I79_007487 (Charged multivesicular body protein 4b), Cricetulus griseus

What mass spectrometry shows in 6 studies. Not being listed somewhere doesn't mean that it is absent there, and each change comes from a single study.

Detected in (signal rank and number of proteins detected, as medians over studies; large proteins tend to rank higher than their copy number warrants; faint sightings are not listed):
* CHO-K1 cells [no. 1200 of 3000 (5 studies, 160 to 2100)]
* CHO-K1GS cells [no. 2700 of 4700 (1 study)]

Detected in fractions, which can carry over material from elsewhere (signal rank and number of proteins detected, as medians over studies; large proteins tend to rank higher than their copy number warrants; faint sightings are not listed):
* CHO-K1 cells, extracellular vesicles [no. 47 of 280 (1 study)]
* CHO-K1 cells, microvesicles [no. 63 of 300 (1 study)]
* CHO cells, subcellular fractions pooled [no. 1300 of 4600 (1 study)]

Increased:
* stationary phase (168 h) vs exponential growth phase (96 h), in non-antibody-producing CHO-K1GS cells grown in shake-flask culture: 2.4-fold (n=4)

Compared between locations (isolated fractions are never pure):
* small extracellular vesicles vs microvesicles, late death phase, in Cricetulus griseus CHO-K1 cells: 6.7-fold lower (n=2)